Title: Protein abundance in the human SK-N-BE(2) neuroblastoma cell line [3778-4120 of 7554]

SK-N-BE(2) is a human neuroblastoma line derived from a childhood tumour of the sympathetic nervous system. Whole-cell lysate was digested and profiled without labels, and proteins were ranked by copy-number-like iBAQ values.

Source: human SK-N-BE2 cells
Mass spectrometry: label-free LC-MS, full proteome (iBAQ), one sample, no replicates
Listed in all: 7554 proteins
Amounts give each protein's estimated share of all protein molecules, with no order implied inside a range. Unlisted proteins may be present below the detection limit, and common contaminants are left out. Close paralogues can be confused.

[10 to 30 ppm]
Gene	Name
ABCB10	ATP-binding cassette sub-family B member 10, mitochondrial
ABLIM1	Actin-binding LIM protein 1
ACIN1	Apoptotic chromatin condensation inducer in the nucleus
ACSF2	Medium-chain acyl-CoA ligase ACSF2, mitochondrial
ADAM22	Disintegrin and metalloproteinase domain-containing protein 22
AHNAK	Neuroblast differentiation-associated protein AHNAK
AK4	Adenylate kinase 4, mitochondrial
AKAP8	A-kinase anchor protein 8
ALAD	Delta-aminolevulinic acid dehydratase
ALDH1L2	Mitochondrial 10-formyltetrahydrofolate dehydrogenase
ALKBH4	Alpha-ketoglutarate-dependent dioxygenase alkB homolog 4
ANK3	Ankyrin-3
ANKFY1	Rabankyrin-5
ANKLE2	Ankyrin repeat and LEM domain-containing protein 2
ANKRD28	Serine/threonine-protein phosphatase 6 regulatory ankyrin repeat subunit A
ARAP3	Arf-GAP with Rho-GAP domain, ANK repeat and PH domain-containing protein 3
ARGLU1	Arginine and glutamate-rich protein 1
ARHGEF18	Rho guanine nucleotide exchange factor 18
ASAP1	Arf-GAP with SH3 domain, ANK repeat and PH domain-containing protein 1
ASCC2	Activating signal cointegrator 1 complex subunit 2
ATG16L1	Autophagy-related protein 16-1
ATG5	Autophagy protein 5
ATG9A	Autophagy-related protein 9A
ATP12A	Potassium-transporting ATPase alpha chain 2
ATP5PF	ATP synthase peripheral stalk subunit F6, mitochondrial
ATRIP	ATR-interacting protein
AUH	Methylglutaconyl-CoA hydratase, mitochondrial
BAG1	BAG family molecular chaperone regulator 1
BAZ1A	Bromodomain adjacent to zinc finger domain protein 1A
BCKDK	Branched-chain alpha-ketoacid dehydrogenase kinase
BCL2L2	Bcl-2-like protein 2
BIRC2	Baculoviral IAP repeat-containing protein 2
BLOC1S4	Biogenesis of lysosome-related organelles complex 1 subunit 4
BORCS7	BLOC-1-related complex subunit 7
BPTF	Nucleosome-remodeling factor subunit BPTF
BSDC1	BSD domain-containing protein 1
C19orf12	Protein C19orf12
C2orf49	Ashwin
C5orf22	UPF0489 protein C5orf22
C5orf24	UPF0461 protein C5orf24
CAMKK2	Calcium/calmodulin-dependent protein kinase kinase 2
CAMSAP2	Calmodulin-regulated spectrin-associated protein 2
CARS2	Probable cysteine--tRNA ligase, mitochondrial
CASP2	Caspase-2
CAST	Calpastatin
CC2D1A	Coiled-coil and C2 domain-containing protein 1A
CCNK	Cyclin-K
CDC42BPA	Serine/threonine-protein kinase MRCK alpha
CDC42EP3	Cdc42 effector protein 3
CDKAL1	Threonylcarbamoyladenosine tRNA methylthiotransferase
CEBPZ	CCAAT/enhancer-binding protein zeta
CEP41	Centrosomal protein of 41 kDa
CETN2	Centrin-2
CHML	Rab proteins geranylgeranyltransferase component A 2
CHMP2B	Charged multivesicular body protein 2b
CLIP1	CAP-Gly domain-containing linker protein 1
CLPTM1L	Lipid scramblase CLPTM1L
CNNM3	Metal transporter CNNM3
COMMD7	COMM domain-containing protein 7
CPNE7	Copine-7
CPVL	Probable serine carboxypeptidase CPVL
CRACD	Capping protein-inhibiting regulator of actin dynamics
CRADD	Death domain-containing protein CRADD
CREBBP	CREB-binding protein
CRELD2	Protein disulfide isomerase CRELD2
CRTC2	CREB-regulated transcription coactivator 2
CTU1	Cytoplasmic tRNA 2-thiolation protein 1
CUSTOS	Protein CUSTOS
CXXC1	CXXC-type zinc finger protein 1
DCAF11	DDB1- and CUL4-associated factor 11
DCP1B	mRNA-decapping enzyme 1B
DDI2	Protein DDI1 homolog 2
DDX31	ATP-dependent DNA helicase DDX31
DDX51	ATP-dependent RNA helicase DDX51
DEGS1	Sphingolipid delta(4)-desaturase DES1
DGLUCY	D-glutamate cyclase, mitochondrial
DHX40	Probable ATP-dependent RNA helicase DHX40
DIDO1	Death-inducer obliterator 1
DPF3	Zinc finger protein DPF3
DPH1	2-(3-amino-3-carboxypropyl)histidine synthase subunit 1
DPH5	Diphthine methyl ester synthase
DUS2	tRNA-dihydrouridine(20) synthase [NAD(P)+]-like
EGFR	Epidermal growth factor receptor
EHMT1	Histone-lysine N-methyltransferase EHMT1
ELP6	Elongator complex protein 6
ENG	Endoglin
ENO3	Beta-enolase
ENTR1	Endosome-associated-trafficking regulator 1
EPHX1	Epoxide hydrolase 1
ERCC3	General transcription and DNA repair factor IIH helicase/translocase subunit XPB
ERI3	ERI1 exoribonuclease 3
EYA3	Protein phosphatase EYA3
F5H1R7	
FAM118B	Protein FAM118B
FAM210A	Protein FAM210A
FAM91A1	Protein FAM91A1
FARP1	FERM, ARHGEF and pleckstrin domain-containing protein 1
FBXO6	F-box only protein 6
FHIP2A	FHF complex subunit HOOK interacting protein 2A
FHL3	Four and a half LIM domains protein 3
FNTB	Protein farnesyltransferase subunit beta
FTSJ3	pre-rRNA 2'-O-ribose RNA methyltransferase FTSJ3
FZD7	Frizzled-7
GAK	Cyclin-G-associated kinase
GAR1	H/ACA ribonucleoprotein complex subunit 1
GCLM	Glutamate--cysteine ligase regulatory subunit
GGT1/GGT3P/GGT2P	Glutathione hydrolase 1 proenzyme
GIMAP1	GTPase IMAP family member 1
GINS1	DNA replication complex GINS protein PSF1
GINS4	DNA replication complex GINS protein SLD5
GIPC1	PDZ domain-containing protein GIPC1
GLMN	Glomulin
GM2A	Ganglioside GM2 activator
GMEB1	Glucocorticoid modulatory element-binding protein 1
GOLM1	Golgi membrane protein 1
GPATCH4	G patch domain-containing protein 4
GRAMD1A	Protein Aster-A
GSN	Gelsolin
GTPBP6	Putative GTP-binding protein 6
GUSB	Beta-glucuronidase
HACE1	E3 ubiquitin-protein ligase HACE1
HDAC6	Protein deacetylase HDAC6
HEATR3	HEAT repeat-containing protein 3
HIP1R	Huntingtin-interacting protein 1-related protein
HPCAL4	Hippocalcin-like protein 4
HSP90AB2P	Putative heat shock protein HSP 90-beta 2
ICA1	Islet cell autoantigen 1
INTS5	Integrator complex subunit 5
INTS7	Integrator complex subunit 7
ITGA4	Integrin alpha-4
ITK	Tyrosine-protein kinase ITK/TSK
ITM2B	Integral membrane protein 2B
ITM2C	Integral membrane protein 2C
JMJD6	Bifunctional arginine demethylase and lysyl-hydroxylase JMJD6
JUND	Transcription factor JunD
KATNB1	Katanin p80 WD40 repeat-containing subunit B1
KBTBD6	Kelch repeat and BTB domain-containing protein 6
KCMF1	E3 ubiquitin-protein ligase KCMF1
KCNAB2	Voltage-gated potassium channel subunit beta-2
KCTD3	BTB/POZ domain-containing protein KCTD3
KLF13	Krueppel-like factor 13
KNOP1	Lysine-rich nucleolar protein 1
KNSTRN	Small kinetochore-associated protein
KRR1	KRR1 small subunit processome component homolog
LAMB1	Laminin subunit beta-1
LARS2	Leucine--tRNA ligase, mitochondrial
LEMD3	Inner nuclear membrane protein Man1
LGALS9	Galectin-9
LIG1	DNA ligase 1
LIN54	Protein lin-54 homolog
LRCH3	DISP complex protein LRCH3
MACF1	Microtubule-actin cross-linking factor 1, isoforms 1/2/3/4/5
MAD2L1BP	MAD2L1-binding protein
MADD	MAP kinase-activating death domain protein
MAEA	E3 ubiquitin-protein transferase MAEA
MAIP1	m-AAA protease-interacting protein 1, mitochondrial
MAN1B1	Endoplasmic reticulum mannosyl-oligosaccharide 1,2-alpha-mannosidase
MAN2C1	Alpha-mannosidase 2C1
MAP1A	Microtubule-associated protein 1A
MAPK8IP3	C-Jun-amino-terminal kinase-interacting protein 3
MAPRE2	Microtubule-associated protein RP/EB family member 2
MAZ	Myc-associated zinc finger protein
MDC1	Mediator of DNA damage checkpoint protein 1
MED24	Mediator of RNA polymerase II transcription subunit 24
MED29	Mediator of RNA polymerase II transcription subunit 29
MED30	Mediator of RNA polymerase II transcription subunit 30
MED4	Mediator of RNA polymerase II transcription subunit 4
MEIS1/MEIS2	Homeobox protein Meis1
MEN1	Menin
METTL26	Methyltransferase-like 26
METTL2B	tRNA N(3)-cytidine methyltransferase METTL2B
MIA3	Transport and Golgi organization protein 1 homolog
MIDEAS	Mitotic deacetylase-associated SANT domain protein
MIPEP	Mitochondrial intermediate peptidase
MLKL	Mixed lineage kinase domain-like protein
MLX	Max-like protein X
MMP2	72 kDa type IV collagenase
MORC2	ATPase MORC2
MRPL23	Large ribosomal subunit protein uL23m
MRPS10	Small ribosomal subunit protein uS10m
MRPS24	Small ribosomal subunit protein uS3m
MTERF4	Transcription termination factor 4, mitochondrial
MYO9B	Unconventional myosin-IXb
NAA35	N-alpha-acetyltransferase 35, NatC auxiliary subunit
NCOR2	Nuclear receptor corepressor 2
NDUFB6	NADH dehydrogenase [ubiquinone] 1 beta subcomplex subunit 6
NECTIN2	Nectin-2
NEK1	Serine/threonine-protein kinase Nek1
NEPRO	Nucleolus and neural progenitor protein
NFASC	Neurofascin
NPC2	NPC intracellular cholesterol transporter 2
NTHL1	Endonuclease III-like protein 1
NUB1	NEDD8 ultimate buster 1
NUF2	Kinetochore protein Nuf2
NUP160	Nuclear pore complex protein Nup160
NUP188	Nucleoporin NUP188
NUP42	Nucleoporin NUP42
NUSAP1	Nucleolar and spindle-associated protein 1
P3H3	Prolyl 3-hydroxylase 3
PACC1	Proton-activated chloride channel
PARN	Poly(A)-specific ribonuclease PARN
PAXBP1	PAX3- and PAX7-binding protein 1
PBX2	Pre-B-cell leukemia transcription factor 2
PDCL	Phosducin-like protein
PDLIM3	PDZ and LIM domain protein 3
PDSS2	All trans-polyprenyl-diphosphate synthase PDSS2
PEA15	Astrocytic phosphoprotein PEA-15
PEX14	Peroxisomal membrane protein PEX14
PEX16	Peroxisomal membrane protein PEX16
PGM2L1	Glucose 1,6-bisphosphate synthase
PHF23	PHD finger protein 23
PIAS4	E3 SUMO-protein ligase PIAS4
PIK3R4	Phosphoinositide 3-kinase regulatory subunit 4
PINX1	PIN2/TERF1-interacting telomerase inhibitor 1
PIP4P2	Type 2 phosphatidylinositol 4,5-bisphosphate 4-phosphatase
PITHD1	PITH domain-containing protein 1
PLEKHA6	Pleckstrin homology domain-containing family A member 6
PLEKHF1	Pleckstrin homology domain-containing family F member 1
PLS1	Plastin-1
POLE	DNA polymerase epsilon catalytic subunit A
POLG	DNA polymerase subunit gamma-1
POLR2G	DNA-directed RNA polymerase II subunit RPB7
POLR3A	DNA-directed RNA polymerase III subunit RPC1
POLR3E	DNA-directed RNA polymerase III subunit RPC5
POLR3K	DNA-directed RNA polymerase III subunit RPC10
PON2	Serum paraoxonase/arylesterase 2
PPFIA1	Liprin-alpha-1
PPIG	Peptidyl-prolyl cis-trans isomerase G
PPIL4	Peptidyl-prolyl cis-trans isomerase-like 4
PPTC7	Protein phosphatase PTC7 homolog
PRKACB	cAMP-dependent protein kinase catalytic subunit beta
PRKCD	Protein kinase C delta type
PRP4K	Serine/threonine-protein kinase PRP4 homolog
PRPF39	Pre-mRNA-processing factor 39
PRRT4	Proline-rich transmembrane protein 4
PSME4	Proteasome activator complex subunit 4
PTPN12	Tyrosine-protein phosphatase non-receptor type 12
PTRH2	Peptidyl-tRNA hydrolase 2, mitochondrial
PURA	Transcriptional activator protein Pur-alpha
PXMP4	Peroxisomal membrane protein 4
QPCTL	Glutaminyl-peptide cyclotransferase-like protein
QRSL1	Glutamyl-tRNA(Gln) amidotransferase subunit A, mitochondrial
RAB22A	Ras-related protein Rab-22A
RAB29	Ras-related protein Rab-7L1
RAB33B	Ras-related protein Rab-33B
RAB5IF	GEL complex subunit OPTI
RAB6B	Ras-related protein Rab-6B
RABEP1	Rab GTPase-binding effector protein 1
RABEPK	Rab9 effector protein with kelch motifs
RAD17	Cell cycle checkpoint protein RAD17
RAD18	E3 ubiquitin-protein ligase RAD18
RAD21	Double-strand-break repair protein rad21 homolog
RARS2	Probable arginine--tRNA ligase, mitochondrial
RBM42	RNA-binding protein 42
RHOH	Rho-related GTP-binding protein RhoH
RHPN2	Rhophilin-2
RIPK1	Receptor-interacting serine/threonine-protein kinase 1
RNF170	E3 ubiquitin-protein ligase RNF170
RRAGA/RRAGB	Ras-related GTP-binding protein A
RSBN1L	Lysine-specific demethylase RSBN1L
RSRC1	Serine/Arginine-related protein 53
RTN4IP1	NAD(P)H oxidoreductase RTN4IP1, mitochondrial
RTTN	Rotatin
RUFY2	RUN and FYVE domain-containing protein 2
RYBP	RING1 and YY1-binding protein
SEC11C	Signal peptidase complex catalytic subunit SEC11C
SEPHS2	Selenide, water dikinase 2
SETD3	Actin-histidine N-methyltransferase
SEZ6L2	Seizure 6-like protein 2
SLC16A1	Monocarboxylate transporter 1
SLC25A32	Solute carrier family 25 member 32
SLC25A46	Mitochondrial outer membrane protein SLC25A46
SLC30A1	Proton-coupled zinc antiporter SLC30A1
SLC30A9	Proton-coupled zinc antiporter SLC30A9, mitochondrial
SLC39A10	Zinc transporter ZIP10
SLC7A5	Large neutral amino acids transporter small subunit 1
SLMAP	Sarcolemmal membrane-associated protein
SMARCAL1	SWI/SNF-related matrix-associated actin-dependent regulator of chromatin subfamily A-like protein 1
SMIM7	Small integral membrane protein 7
SNUPN	Snurportin-1
SPATS2	Spermatogenesis-associated serine-rich protein 2
SPTBN2	Spectrin beta chain, non-erythrocytic 2
SSBP4	Single-stranded DNA-binding protein 4
ST3GAL4	CMP-N-acetylneuraminate-beta-galactosamide-alpha-2,3-sialyltransferase 4
STX1A	Syntaxin-1A
STX5	Syntaxin-5
SUFU	Suppressor of fused homolog
SUGP1	SURP and G-patch domain-containing protein 1
SVIL	Supervillin
TAF8	Transcription initiation factor TFIID subunit 8
TAMM41	Phosphatidate cytidylyltransferase, mitochondrial
TAOK2	Serine/threonine-protein kinase TAO2
TBC1D13	TBC1 domain family member 13
TBC1D22A	TBC1 domain family member 22A
TBC1D24	TBC1 domain family member 24
TEX264	Testis-expressed protein 264
TGFBRAP1	Transforming growth factor-beta receptor-associated protein 1
THADA	tRNA (32-2'-O)-methyltransferase regulator THADA
THAP11	THAP domain-containing protein 11
TLE1	Transducin-like enhancer protein 1
TMEM132A	Transmembrane protein 132A
TMEM237	Transmembrane protein 237
TMEM259	Membralin
TMTC3	Protein O-mannosyl-transferase TMTC3
TNFAIP8L2	Tumor necrosis factor alpha-induced protein 8-like protein 2
TRABD	TraB domain-containing protein
TRAPPC11	Trafficking protein particle complex subunit 11
TRAPPC12	Trafficking protein particle complex subunit 12
TRAPPC6A	Trafficking protein particle complex subunit 6A
TRIM24	Transcription intermediary factor 1-alpha
TRRAP	Transformation/transcription domain associated protein
TSC2	Tuberin
TSPAN9	Tetraspanin-9
TTI1	TELO2-interacting protein 1 homolog
TWIST1	Twist-related protein 1
UBE2A	Ubiquitin-conjugating enzyme E2 A
UBE2F	NEDD8-conjugating enzyme UBE2F
UBR7	Putative E3 ubiquitin-protein ligase UBR7
UQCC6	Ubiquinol-cytochrome c reductase complex assembly factor 6
USP13	Ubiquitin carboxyl-terminal hydrolase 13
USP19	Ubiquitin carboxyl-terminal hydrolase 19
UTP15	U3 small nucleolar RNA-associated protein 15 homolog
UTP18	U3 small nucleolar RNA-associated protein 18 homolog
VAMP8	Vesicle-associated membrane protein 8
VGLL4	Transcription cofactor vestigial-like protein 4
VMP1	Vacuole membrane protein 1
VTI1A	Vesicle transport through interaction with t-SNAREs homolog 1A
WAPL	Wings apart-like protein homolog
WARS2	Tryptophan--tRNA ligase, mitochondrial
WASHC2A	WASH complex subunit 2A
WDR13	WD repeat-containing protein 13
WDR37	WD repeat-containing protein 37
YEATS4	YEATS domain-containing protein 4
YIF1B	Protein YIF1B
YIPF4	Protein YIPF4
ZAP70	Tyrosine-protein kinase ZAP-70
ZC3H7A	Zinc finger CCCH domain-containing protein 7A
ZNF148	Zinc finger protein 148
ZNF281	Zinc finger protein 281
ZNF622	Cytoplasmic 60S subunit biogenesis factor ZNF622
ZNF768	Zinc finger protein 768
ZNHIT3	Zinc finger HIT domain-containing protein 3
ZWILCH	Protein zwilch homolog